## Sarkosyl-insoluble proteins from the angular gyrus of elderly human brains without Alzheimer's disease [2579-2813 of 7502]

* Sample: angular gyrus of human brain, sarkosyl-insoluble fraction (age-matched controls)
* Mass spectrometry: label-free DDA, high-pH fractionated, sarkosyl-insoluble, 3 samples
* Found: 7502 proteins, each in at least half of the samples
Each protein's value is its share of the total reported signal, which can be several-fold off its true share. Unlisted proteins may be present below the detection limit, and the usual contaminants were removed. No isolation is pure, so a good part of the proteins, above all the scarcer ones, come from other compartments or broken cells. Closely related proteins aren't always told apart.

2579. EHHADH Peroxisomal bifunctional enzyme | 94 ppm, annotated in: peroxisome
2580. AHCYL2 Adenosylhomocysteinase 3 | 94 ppm, annotated in: cytoplasm and microsome
2581. ZNF142 Zinc finger protein 142 | 94 ppm, annotated in: nucleus
2582. PRRT1 Proline-rich transmembrane protein 1 | 93 ppm, annotated in: cell membrane and synapse
2583. RAC3 Ras-related C3 botulinum toxin substrate 3 | 93 ppm, annotated in: cytoplasm and endomembrane system
2584. MAP3K3 Mitogen-activated protein kinase kinase kinase 3 | 93 ppm
2585. DYNLRB1 Dynein light chain roadblock-type 1 | 93 ppm, annotated in: cytoplasm and cytoskeleton
2586. PCDH7 Protocadherin-7 | 93 ppm, annotated in: cell membrane
2587. SMCR8 Guanine nucleotide exchange protein SMCR8 | 93 ppm, annotated in: cytoplasm and nucleus
2588. GRIK2 Glutamate receptor ionotropic, kainate 2 | 93 ppm, annotated in: cell membrane and postsynaptic cell membrane
2589. PARD6A Partitioning defective 6 homolog alpha | 93 ppm, annotated in: cytoplasm and cell membrane
2590. MACROD2 ADP-ribose glycohydrolase MACROD2 | 93 ppm, annotated in: nucleus
2591. TRAF7 E3 ubiquitin-protein ligase TRAF7 | 93 ppm, annotated in: cytoplasmic vesicle and cytoplasm
2592. PLS3 Plastin-3 | 93 ppm, annotated in: cytoplasm
2593. HARS1 Histidine--tRNA ligase, cytoplasmic | 93 ppm, annotated in: cytoplasm
2594. NAPEPLD N-acyl-phosphatidylethanolamine-hydrolyzing phospholipase D | 93 ppm, annotated in: Golgi and early endosome membrane
2595. C1orf198 Uncharacterized protein C1orf198 | 93 ppm, annotated in: cytoplasm
2596. SLC6A11 Sodium- and chloride-dependent GABA transporter 3 | 93 ppm, annotated in: cell membrane
2597. CACNG8 Voltage-dependent calcium channel gamma-8 subunit | 93 ppm, annotated in: cell membrane and postsynaptic density membrane
2598. CASKIN2 Caskin-2 | 93 ppm, annotated in: cytoplasm
2599. CLPTM1 Putative lipid scramblase CLPTM1 | 93 ppm, annotated in: membrane
2600. TRIM32 E3 ubiquitin-protein ligase TRIM32 | 93 ppm, annotated in: cytoplasm and mitochondrion
2601. SUPV3L1 ATP-dependent RNA helicase SUPV3L1, mitochondrial | 92 ppm, annotated in: nucleus and mitochondrion
2602. NAP1L5 Nucleosome assembly protein 1-like 5 | 92 ppm, annotated in: nucleus
2603. CHCHD6 MICOS complex subunit MIC25 | 92 ppm, annotated in: mitochondrion
2604. STRBP Spermatid perinuclear RNA-binding protein | 92 ppm, annotated in: cytoplasm
2605. DYNC1I1 Cytoplasmic dynein 1 intermediate chain 1 | 92 ppm, annotated in: cytoplasm and chromosome
2606. MAGOHB Protein mago nashi homolog 2 | 92 ppm, annotated in: nucleus
2607. CERS2 Ceramide synthase 2 | 92 ppm, annotated in: endoplasmic reticulum
2608. HERC4 Probable E3 ubiquitin-protein ligase HERC4 | 92 ppm, annotated in: cytoplasm and cytosol
2609. SLC25A1 Tricarboxylate transport protein, mitochondrial | 92 ppm, annotated in: mitochondrion
2610. GRAMD2B GRAM domain-containing protein 2B | 92 ppm
2611. PEPD Xaa-Pro dipeptidase | 92 ppm
2612. ETNPPL Ethanolamine-phosphate phospho-lyase | 92 ppm, annotated in: mitochondrion
2613. LHPP Phospholysine phosphohistidine inorganic pyrophosphate phosphatase | 92 ppm, annotated in: cytoplasm and nucleus
2614. ITM2A Integral membrane protein 2A | 92 ppm, annotated in: membrane
2615. NPC1 NPC intracellular cholesterol transporter 1 | 92 ppm, annotated in: late endosome membrane and lysosome
2616. SART1 U4/U6.U5 tri-snRNP-associated protein 1 | 92 ppm, annotated in: nucleus
2617. SUCLG2 Succinate--CoA ligase [GDP-forming] subunit beta, mitochondrial | 92 ppm, annotated in: mitochondrion
2618. DYNLT3 Dynein light chain Tctex-type 3 | 92 ppm, annotated in: nucleus and cytoplasm
2619. PTK2 Focal adhesion kinase 1 | 91 ppm, annotated in: cell junction and focal adhesion
2620. FLT1 Vascular endothelial growth factor receptor 1 | 91 ppm, annotated in: cell membrane and endosome
2621. DDAH2 Putative hydrolase DDAH2 | 91 ppm, annotated in: cytoplasm and mitochondrion
2622. SPARCL1 SPARC-like protein 1 | 91 ppm, annotated in: secreted and extracellular space
2623. IFI16 Gamma-interferon-inducible protein 16 | 91 ppm, annotated in: nucleus and cytoplasm
2624. TXNL1 Thioredoxin-like protein 1 | 91 ppm, annotated in: cytoplasm and nucleus
2625. SLC25A6 ADP/ATP translocase 3 | 91 ppm, annotated in: mitochondrion and membrane
2626. TIMP3 Metalloproteinase inhibitor 3 | 91 ppm, annotated in: secreted and extracellular space
2627. EMILIN2 EMILIN-2 | 91 ppm, annotated in: secreted and extracellular space
2628. ATP6AP2 Renin receptor | 91 ppm, annotated in: endoplasmic reticulum and lysosome
2629. NLN Neurolysin, mitochondrial | 91 ppm, annotated in: mitochondrion and cytoplasm
2630. TYK2 Non-receptor tyrosine-protein kinase TYK2 | 91 ppm
2631. IGBP1 Immunoglobulin-binding protein 1 | 91 ppm, annotated in: cytoplasm
2632. PPP1R8 Nuclear inhibitor of protein phosphatase 1 | 91 ppm, annotated in: nucleus and cytoplasm
2633. ALS2 Alsin | 91 ppm
2634. GRIA4 Glutamate receptor 4 | 91 ppm, annotated in: cell membrane and postsynaptic cell membrane
2635. HMCES Abasic site processing protein HMCES | 91 ppm, annotated in: chromosome
2636. DENND5A DENN domain-containing protein 5A | 91 ppm, annotated in: Golgi
2637. RAB22A Ras-related protein Rab-22A | 91 ppm, annotated in: endosome membrane and cell membrane
2638. GIGYF1 GRB10-interacting GYF protein 1 | 91 ppm
2639. PPP1R9B Neurabin-2 | 91 ppm, annotated in: cytoplasm and cytoskeleton
2640. NDUFS4 NADH dehydrogenase [ubiquinone] iron-sulfur protein 4, mitochondrial | 91 ppm, annotated in: mitochondrion
2641. SLIT1 Slit homolog 1 protein | 91 ppm, annotated in: secreted
2642. PDE4D 3',5'-cyclic-AMP phosphodiesterase 4D | 90 ppm, annotated in: apical cell membrane and cytoplasm
2643. HID1 Protein HID1 | 90 ppm, annotated in: cytoplasm and Golgi
2644. PEAK1 Inactive tyrosine-protein kinase PEAK1 | 90 ppm, annotated in: cytoplasm and cytoskeleton
2645. MAP3K4 Mitogen-activated protein kinase kinase kinase 4 | 90 ppm, annotated in: cytoplasm and perinuclear region
2646. OS9 Protein OS-9 | 90 ppm, annotated in: endoplasmic reticulum
2647. OSBP Oxysterol-binding protein 1 | 90 ppm, annotated in: cytoplasm and cytosol
2648. ATRX Transcriptional regulator ATRX | 90 ppm, annotated in: nucleus and chromosome
2649. PPM1F Protein phosphatase 1F | 90 ppm
2650. PICK1 PRKCA-binding protein | 90 ppm, annotated in: cytoplasm and perinuclear region
2651. SARS1 Serine--tRNA ligase, cytoplasmic | 90 ppm, annotated in: cytoplasm and nucleus
2652. CLCN7 H(+)/Cl(-) exchange transporter 7 | 90 ppm, annotated in: lysosome
2653. ATXN2L Ataxin-2-like protein | 90 ppm, annotated in: membrane and cytoplasm
2654. ABCB7 Iron-sulfur clusters transporter ABCB7, mitochondrial | 90 ppm, annotated in: mitochondrion
2655. NLGN3 Neuroligin-3 | 90 ppm, annotated in: cell membrane and synapse
2656. ZYX Zyxin | 90 ppm, annotated in: cytoplasm and cytoskeleton
2657. DDX50 ATP-dependent RNA helicase DDX50 | 90 ppm, annotated in: nucleus and nucleolus
2658. DLC1 Rho GTPase-activating protein 7 | 90 ppm, annotated in: cytoplasm and cell junction
2659. NDRG3 Protein NDRG3 | 90 ppm
2660. PRKACB cAMP-dependent protein kinase catalytic subunit beta | 90 ppm, annotated in: cytoplasm and cell membrane
2661. RETN Resistin | 90 ppm, annotated in: secreted
2662. ACTR10 Actin-related protein 10 | 90 ppm, annotated in: cytoplasm and cytoskeleton
2663. LPGAT1 Acyl-CoA:lysophosphatidylglycerol acyltransferase 1 | 90 ppm, annotated in: endoplasmic reticulum
2664. DGKH Diacylglycerol kinase eta | 90 ppm, annotated in: cytoplasm and cell membrane
2665. ZFYVE9 Zinc finger FYVE domain-containing protein 9 | 90 ppm, annotated in: cytoplasm and early endosome membrane
2666. VTN Vitronectin | 90 ppm, annotated in: secreted and extracellular space
2667. L2HGDH L-2-hydroxyglutarate dehydrogenase, mitochondrial | 90 ppm, annotated in: mitochondrion
2668. NDUFAF3 NADH dehydrogenase [ubiquinone] 1 alpha subcomplex assembly factor 3 | 90 ppm, annotated in: nucleus and mitochondrion
2669. KCND3 A-type voltage-gated potassium channel KCND3 | 90 ppm, annotated in: cell membrane and sarcolemma
2670. LYST Lysosomal-trafficking regulator | 90 ppm, annotated in: cytoplasm
2671. PRKCI Protein kinase C iota type | 90 ppm, annotated in: cytoplasm and membrane
2672. CLINT1 Clathrin interactor 1 | 90 ppm, annotated in: cytoplasm and perinuclear region
2673. RALGAPA1 Ral GTPase-activating protein subunit alpha-1 | 89 ppm, annotated in: cytoplasm and nucleus
2674. FRS3 Fibroblast growth factor receptor substrate 3 | 89 ppm, annotated in: membrane
2675. RASA1 Ras GTPase-activating protein 1 | 89 ppm, annotated in: cytoplasm
2676. PRCP Lysosomal Pro-X carboxypeptidase | 89 ppm, annotated in: lysosome
2677. COBL Protein cordon-bleu | 89 ppm, annotated in: cell membrane and cytoplasm
2678. MGRN1 E3 ubiquitin-protein ligase MGRN1 | 89 ppm, annotated in: early endosome and cytoplasm
2679. VWA7 von Willebrand factor A domain-containing protein 7 | 89 ppm, annotated in: secreted
2680. GCLM Glutamate--cysteine ligase regulatory subunit | 89 ppm
2681. RIOX1 Ribosomal oxygenase 1 | 89 ppm, annotated in: nucleus and nucleolus
2682. KCNQ3 Potassium voltage-gated channel subfamily KQT member 3 | 89 ppm, annotated in: cell membrane
2683. TNPO1 Transportin-1 | 89 ppm, annotated in: cytoplasm and nucleus
2684. LINGO1 Leucine-rich repeat and immunoglobulin-like domain-containing nogo receptor-interacting protein 1 | 89 ppm, annotated in: cell membrane
2685. CTAGE1 cTAGE family member 2 | 89 ppm, annotated in: membrane
2686. EFR3A Protein EFR3 homolog A | 89 ppm, annotated in: cell membrane and cytoplasm
2687. RAB29 Ras-related protein Rab-7L1 | 89 ppm, annotated in: cell membrane and cytoplasm
2688. CPNE8 Copine-8 | 89 ppm
2689. DENND5B DENN domain-containing protein 5B | 89 ppm, annotated in: membrane
2690. RPS24 Small ribosomal subunit protein eS24 | 89 ppm, annotated in: cytoplasm and nucleus
2691. ZDHHC5 Palmitoyltransferase ZDHHC5 | 89 ppm, annotated in: cell membrane and synapse
2692. OLFML3 Olfactomedin-like protein 3 | 89 ppm, annotated in: secreted
2693. MLYCD Malonyl-CoA decarboxylase, mitochondrial | 88 ppm, annotated in: cytoplasm and mitochondrion
2694. GOLGA3 Golgin subfamily A member 3 | 88 ppm, annotated in: cytoplasm and Golgi
2695. PSMD12 26S proteasome non-ATPase regulatory subunit 12 | 88 ppm
2696. MMAA Methylmalonic aciduria type A protein, mitochondrial | 88 ppm, annotated in: mitochondrion and cytoplasm
2697. AGPAT4 1-acyl-sn-glycerol-3-phosphate acyltransferase delta | 88 ppm, annotated in: endoplasmic reticulum
2698. ERBB4 Receptor tyrosine-protein kinase erbB-4 | 88 ppm, annotated in: cell membrane and nucleus
2699. PAM16 Mitochondrial import inner membrane translocase subunit TIM16 | 88 ppm, annotated in: mitochondrion
2700. RER1 Protein RER1 | 88 ppm, annotated in: Golgi
2701. PDZD11 PDZ domain-containing protein 11 | 88 ppm, annotated in: secreted and cytoplasm
2702. ULK1 Serine/threonine-protein kinase ULK1 | 88 ppm, annotated in: cytoplasm and cytosol
2703. HCN2 Potassium/sodium hyperpolarization-activated cyclic nucleotide-gated channel 2 | 88 ppm, annotated in: cell membrane
2704. ERC2 ERC protein 2 | 88 ppm, annotated in: cytoplasm and synapse
2705. FAM234B Protein FAM234B | 88 ppm, annotated in: membrane and Golgi
2706. GNAI3 Guanine nucleotide-binding protein G(i) subunit alpha-3 | 88 ppm, annotated in: cytoplasm and cell membrane
2707. ANKRD13D Ankyrin repeat domain-containing protein 13D | 88 ppm, annotated in: cell membrane and late endosome
2708. NAGK N-acetyl-D-glucosamine kinase | 88 ppm
2709. DNAJC13 DnaJ homolog subfamily C member 13 | 88 ppm, annotated in: early endosome and early endosome membrane
2710. ADARB1 Double-stranded RNA-specific editase 1 | 88 ppm, annotated in: nucleus and nucleolus
2711. SRPK2 SRSF protein kinase 2 | 88 ppm, annotated in: cytoplasm and nucleus
2712. RBFOX3 RNA binding protein fox-1 homolog 3 | 87 ppm, annotated in: nucleus and cytoplasm
2713. MTAP S-methyl-5'-thioadenosine phosphorylase | 87 ppm, annotated in: cytoplasm and nucleus
2714. KDM5B Lysine-specific demethylase 5B | 87 ppm, annotated in: nucleus
2715. DENND4C DENN domain-containing protein 4C | 87 ppm, annotated in: cytoplasmic vesicle membrane and cell membrane
2716. CPEB3 Cytoplasmic polyadenylation element-binding protein 3 | 87 ppm, annotated in: cytoplasm and nucleus
2717. SEC16A Protein transport protein Sec16A | 87 ppm, annotated in: endoplasmic reticulum and Golgi
2718. NARS2 Asparaginyl-tRNA synthetase | 87 ppm, annotated in: mitochondrion
2719. AGPAT1 1-acyl-sn-glycerol-3-phosphate acyltransferase alpha | 87 ppm, annotated in: endoplasmic reticulum
2720. SYCP1 Synaptonemal complex protein 1 | 87 ppm, annotated in: nucleus and chromosome
2721. GNA11 Guanine nucleotide-binding protein subunit alpha-11 | 87 ppm, annotated in: cell membrane and cytoplasm
2722. DPP9 Dipeptidyl peptidase 9 | 87 ppm, annotated in: cytoplasm and cytosol
2723. JAM3 Junctional adhesion molecule C | 87 ppm, annotated in: cell membrane and cell junction
2724. WDFY1 WD repeat and FYVE domain-containing protein 1 | 87 ppm, annotated in: early endosome
2725. SLC12A7 Solute carrier family 12 member 7 | 87 ppm, annotated in: cell membrane
2726. PABPC1L2A Polyadenylate-binding protein 1-like 2 | 87 ppm
2727. TSG101 Tumor susceptibility gene 101 protein | 87 ppm, annotated in: cytoplasm and early endosome membrane
2728. NUDT9 ADP-ribose pyrophosphatase, mitochondrial | 86 ppm, annotated in: mitochondrion
2729. ARMC10 Armadillo repeat-containing protein 10 | 86 ppm, annotated in: endoplasmic reticulum and mitochondrion
2730. SCN2B Sodium channel regulatory subunit beta-2 | 86 ppm, annotated in: cell membrane and cell projection
2731. PDK2 [Pyruvate dehydrogenase (acetyl-transferring)] kinase isozyme 2, mitochondrial | 86 ppm, annotated in: mitochondrion
2732. FBXL18 F-box/LRR-repeat protein 18 | 86 ppm
2733. SENP5 Sentrin-specific protease 5 | 86 ppm, annotated in: nucleus and nucleolus
2734. TAX1BP1 Tax1-binding protein 1 | 86 ppm, annotated in: cytoplasm and mitochondrion
2735. MRPL20 Large ribosomal subunit protein bL20m | 86 ppm, annotated in: mitochondrion
2736. FAF1 FAS-associated factor 1 | 86 ppm, annotated in: nucleus
2737. SLIRP SRA stem-loop-interacting RNA-binding protein, mitochondrial | 86 ppm, annotated in: mitochondrion and nucleus
2738. PEX11B Peroxisomal membrane protein 11B | 86 ppm, annotated in: peroxisome
2739. PSMD5 26S proteasome non-ATPase regulatory subunit 5 | 86 ppm
2740. PPM1E Protein phosphatase 1E | 86 ppm, annotated in: nucleus and cytoplasm
2741. DMAC2L ATP synthase subunit s, mitochondrial | 86 ppm, annotated in: mitochondrion
2742. CA14 Carbonic anhydrase 14 | 86 ppm, annotated in: membrane
2743. LSM3 U6 snRNA-associated Sm-like protein LSm3 | 86 ppm, annotated in: nucleus
2744. PLD2 Phospholipase D2 | 86 ppm, annotated in: cell membrane
2745. DIAPH1 Protein diaphanous homolog 1 | 86 ppm, annotated in: cell membrane and cell projection
2746. CAMK1 Calcium/calmodulin-dependent protein kinase type 1 | 86 ppm, annotated in: cytoplasm and nucleus
2747. GIGYF2 GRB10-interacting GYF protein 2 | 86 ppm
2748. SYTL2 Synaptotagmin-like protein 2 | 86 ppm, annotated in: cytoplasm and cell membrane
2749. SRI Sorcin | 86 ppm, annotated in: cytoplasm and sarcoplasmic reticulum membrane
2750. UCHL5 Ubiquitin carboxyl-terminal hydrolase isozyme L5 | 86 ppm, annotated in: cytoplasm and nucleus
2751. DENND4B DENN domain-containing protein 4B | 86 ppm, annotated in: Golgi
2752. LIN7C Protein lin-7 homolog C | 86 ppm, annotated in: cell membrane and basolateral cell membrane
2753. THEM6 Protein THEM6 | 86 ppm, annotated in: secreted
2754. CNTN5 Contactin-5 | 85 ppm, annotated in: cell membrane
2755. DRG2 Developmentally-regulated GTP-binding protein 2 | 85 ppm, annotated in: nucleus and cytoplasm
2756. PRUNE1 Exopolyphosphatase PRUNE1 | 85 ppm, annotated in: cytoplasm and nucleus
2757. SMS Spermine synthase | 85 ppm
2758. VAT1L Synaptic vesicle membrane protein VAT-1 homolog-like | 85 ppm
2759. OGN Mimecan | 85 ppm, annotated in: secreted and extracellular space
2760. LY6H Lymphocyte antigen 6H | 85 ppm, annotated in: cell membrane
2761. BAG5 BAG family molecular chaperone regulator 5 | 85 ppm
2762. MIOS GATOR2 complex protein MIOS | 85 ppm, annotated in: lysosome
2763. POLRMT DNA-directed RNA polymerase, mitochondrial | 85 ppm, annotated in: mitochondrion
2764. KANK2 KN motif and ankyrin repeat domain-containing protein 2 | 85 ppm, annotated in: cytoplasm and mitochondrion
2765. NKRF NF-kappa-B-repressing factor | 85 ppm, annotated in: nucleus and nucleolus
2766. LAMA4 Laminin subunit alpha-4 | 85 ppm, annotated in: secreted and extracellular space
2767. FASTKD5 FAST kinase domain-containing protein 5, mitochondrial | 85 ppm, annotated in: mitochondrion
2768. EHBP1 EH domain-binding protein 1 | 85 ppm, annotated in: cytoplasm and membrane
2769. SSB Lupus La protein | 85 ppm, annotated in: nucleus
2770. CCM2 Cerebral cavernous malformations 2 protein | 85 ppm, annotated in: cytoplasm
2771. GOPC Golgi-associated PDZ and coiled-coil motif-containing protein | 85 ppm, annotated in: cytoplasm and Golgi
2772. HLA-C HLA class I histocompatibility antigen, C alpha chain | 84 ppm, annotated in: cell membrane and endoplasmic reticulum
2773. TPRG1L Tumor protein p63-regulated gene 1-like protein | 84 ppm, annotated in: cytoplasmic vesicle and secretory vesicle
2774. HSPA13 Heat shock 70 kDa protein 13 | 84 ppm, annotated in: microsome and endoplasmic reticulum
2775. PHYH Phytanoyl-CoA dioxygenase, peroxisomal | 84 ppm, annotated in: peroxisome
2776. TRAPPC3 Trafficking protein particle complex subunit 3 | 84 ppm, annotated in: Golgi and endoplasmic reticulum
2777. TRAPPC4 Trafficking protein particle complex subunit 4 | 84 ppm, annotated in: postsynaptic cell membrane and Golgi
2778. ICA1L Islet cell autoantigen 1-like protein | 84 ppm
2779. LTF Lactotransferrin | 84 ppm, annotated in: secreted and cytoplasmic granule
2780. KPNA6 Importin subunit alpha-7 | 84 ppm
2781. CIRBP Cold-inducible RNA-binding protein | 84 ppm, annotated in: nucleus and nucleoplasm
2782. FRMPD4 FERM and PDZ domain-containing protein 4 | 84 ppm, annotated in: cell projection and dendritic spine
2783. RANBP9 Ran-binding protein 9 | 84 ppm, annotated in: cytoplasm and nucleus
2784. RHOB Rho-related GTP-binding protein RhoB | 84 ppm, annotated in: late endosome membrane and cell membrane
2785. MVD Diphosphomevalonate decarboxylase | 84 ppm, annotated in: cytoplasm
2786. JAK2 Tyrosine-protein kinase JAK2 | 84 ppm, annotated in: endomembrane system and cytoplasm
2787. CELF6 CUGBP Elav-like family member 6 | 84 ppm, annotated in: nucleus and cytoplasm
2788. SELENOO Protein adenylyltransferase SelO, mitochondrial | 84 ppm, annotated in: mitochondrion
2789. UBE4A Ubiquitin conjugation factor E4 A | 84 ppm, annotated in: cytoplasm
2790. FIS1 Mitochondrial fission 1 protein | 84 ppm, annotated in: mitochondrion and peroxisome
2791. RPL23 Large ribosomal subunit protein uL14 | 84 ppm, annotated in: cytoplasm
2792. RASA3 Ras GTPase-activating protein 3 | 84 ppm, annotated in: cell membrane
2793. FBXO7 F-box only protein 7 | 84 ppm, annotated in: cytoplasm and nucleus
2794. CEPT1 Choline/ethanolaminephosphotransferase 1 | 83 ppm, annotated in: endoplasmic reticulum and nucleus
2795. PDCD6 Programmed cell death protein 6 | 83 ppm, annotated in: endoplasmic reticulum and cytoplasmic vesicle
2796. SNRPD1 Small nuclear ribonucleoprotein Sm D1 | 83 ppm, annotated in: cytoplasm and cytosol
2797. OPA3 Optic atrophy 3 protein | 83 ppm, annotated in: mitochondrion
2798. PRNP Major prion protein | 83 ppm, annotated in: cell membrane and Golgi
2799. WASL Actin nucleation-promoting factor WASL | 83 ppm, annotated in: cytoplasm and cytoskeleton
2800. ACIN1 Apoptotic chromatin condensation inducer in the nucleus | 83 ppm, annotated in: nucleus and nucleoplasm
2801. ECE2 Endothelin-converting enzyme 2 | 83 ppm, annotated in: Golgi and cytoplasmic vesicle
2802. TM9SF2 Transmembrane 9 superfamily member 2 | 83 ppm, annotated in: endosome membrane and Golgi
2803. FAIM2 Protein lifeguard 2 | 83 ppm, annotated in: cell membrane and membrane raft
2804. STX6 Syntaxin-6 | 83 ppm, annotated in: Golgi and recycling endosome membrane
2805. GGA2 ADP-ribosylation factor-binding protein GGA2 | 83 ppm, annotated in: Golgi and endosome membrane
2806. COPS4 COP9 signalosome complex subunit 4 | 83 ppm, annotated in: cytoplasm and nucleus
2807. ABCF1 ATP-binding cassette sub-family F member 1 | 83 ppm, annotated in: cytoplasm and nucleus
2808. C8orf82 UPF0598 protein C8orf82 | 83 ppm
2809. ZFP36L2 mRNA decay activator protein ZFP36L2 | 83 ppm, annotated in: nucleus and cytoplasm
2810. MRC1 Macrophage mannose receptor 1 | 83 ppm, annotated in: endosome membrane and cell membrane
2811. TTLL3 Tubulin monoglycylase TTLL3 | 83 ppm, annotated in: cytoplasm and cytoskeleton
2812. TKFC Triokinase/FMN cyclase | 83 ppm
2813. HDHD3 Haloacid dehalogenase-like hydrolase domain-containing protein 3 | 83 ppm